## Mitochondrial import inner membrane translocase subunit (CG34132) in Drosophila melanogaster [Q0E8V7]

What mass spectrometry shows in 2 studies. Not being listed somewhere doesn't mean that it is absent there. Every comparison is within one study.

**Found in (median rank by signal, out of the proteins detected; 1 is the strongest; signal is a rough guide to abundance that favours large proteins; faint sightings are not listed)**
• whole body [no. 1100 of 3100 (1 study)]
• male accessory gland [no. 970 of 1500 (1 study)]
• female reproductive tract [no. 1100 of 1700 (1 study)]